## Tryptophan-derived metabolites in serum of wild-type mice

Serum from young adult wild-type C57BL/6J mice on a chow diet was measured with a targeted LC-MS panel of six tryptophan metabolites. These indoles and kynurenine-pathway products can activate the aryl hydrocarbon receptor (AHR), a ligand-activated transcription factor that induces the enzyme CYP1A1. The study asked whether these metabolites are themselves cleared through CYP1A1, which would create a feedback loop. It found they are essentially not CYP1A1 substrates, contrary to the usual expectation for AHR ligands.

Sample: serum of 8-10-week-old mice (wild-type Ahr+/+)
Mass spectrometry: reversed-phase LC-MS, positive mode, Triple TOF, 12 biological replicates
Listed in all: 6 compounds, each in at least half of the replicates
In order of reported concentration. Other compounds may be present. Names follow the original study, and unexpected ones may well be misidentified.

Indole-3-propionic acid
Indole-3-lactic acid
Kynurenine
Indole-3-acetic acid
Kynurenic acid
Indole-3-carboxaldehyde

Indole-3-propionic acid, a product of tryptophan metabolism by gut bacteria rather than by host enzymes, is the largest share of the six, ahead of indole-3-lactic acid and kynurenine.